## Pseudomonas aeruginosa RoxR (roxR)

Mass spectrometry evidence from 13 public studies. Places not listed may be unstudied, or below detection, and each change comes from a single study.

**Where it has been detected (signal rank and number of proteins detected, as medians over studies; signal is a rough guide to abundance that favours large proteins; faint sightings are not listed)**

- cultured cells (Pseudomonas aeruginosa with Pseudomonas phage WCHPA-P1) — no. 800 of 3400 (1 study)
- cultured cells — no. 760 of 2800 (9 studies, middle half 570 to 870)
- intracellular in epithelial cells (Pseudomonas aeruginosa with Homo sapiens) — no. 1000 of 4200 (1 study)
- cultured cells (Pseudomonas aeruginosa with Pseudomonas phage phiKZ) — no. 1300 of 3000 (2 studies, 540 to 2100)

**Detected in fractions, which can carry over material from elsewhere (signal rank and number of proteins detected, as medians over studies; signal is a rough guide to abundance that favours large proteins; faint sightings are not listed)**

- cultured cells, soluble fraction — no. 440 of 2200 (1 study)

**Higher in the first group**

- hydrogen peroxide (2 h) vs untreated 2 h control — Pseudomonas aeruginosa clinical isolate LESB58 grown in cation-adjusted Mueller-Hinton broth — 1.5-fold (n=4)

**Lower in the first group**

- carbenicillin (4 h) vs untreated 4 h control — Pseudomonas aeruginosa clinical isolate LESB58 grown in cation-adjusted Mueller-Hinton broth — 1.5-fold (n=4)

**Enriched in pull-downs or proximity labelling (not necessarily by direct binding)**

- heme probe IW02 vs DMSO — probe-labelled, biotin-enriched proteins from Pseudomonas aeruginosa PAO1 cells — 2.2-fold (n=4)